Negative-mode targeted metabolites in AsPC-1 pancreatic cancer xenograft tumors from saline-treated nude mice

Subcutaneous tumors grown from human AsPC-1 pancreatic cancer cells in nude mice treated with saline for three weeks were extracted in cold organic solvent. Organic acids, sugars and nucleotides from a predefined panel were measured by triple-quadrupole LC-MS/MS in negative ion mode. The tissue includes mouse stroma and blood as well as human tumor cells.

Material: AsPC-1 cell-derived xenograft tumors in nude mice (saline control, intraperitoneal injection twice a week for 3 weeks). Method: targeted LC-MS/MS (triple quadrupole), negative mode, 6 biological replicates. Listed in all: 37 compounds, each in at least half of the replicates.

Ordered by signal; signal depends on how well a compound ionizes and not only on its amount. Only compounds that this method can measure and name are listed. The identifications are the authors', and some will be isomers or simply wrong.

Citric acid
Isocitric acid
Malic acid
Lactic acid
Methylmalonic acid
Succinic acid
Glucose
Uridine
Malonic acid
Fructose
FAD
Oxalic acid
2'-Deoxyinosine
Glucose 6-phosphate
Azelaic acid
Maleic acid
Fumaric acid
3-Hydroxyphenylpropionic acid
cis-Aconitic acid
p-Hydroxyphenylpropionic acid
Indoxyl sulfate
Citraconic acid
Docosahexaenoic acid
Phenyllactic acid
N-Acetylglutamic acid
Sebacic acid
Gluconic acid
Glutaric acid
Citramalic acid
4-Hydroxybenzoic acid
dUMP
3-Hydroxybenzoic acid
Allantoin
Cinnamoylglycine
Taurocholic acid
N-Acetyltryptophan
Taurochenodeoxycholic acid

Tricarboxylic acid cycle intermediates lead the list, with citrate, isocitrate and malate strongest and lactate, succinate and glucose also prominent. Compounds ionize with very different efficiency in this kind of assay, so comparisons between different molecules are approximate.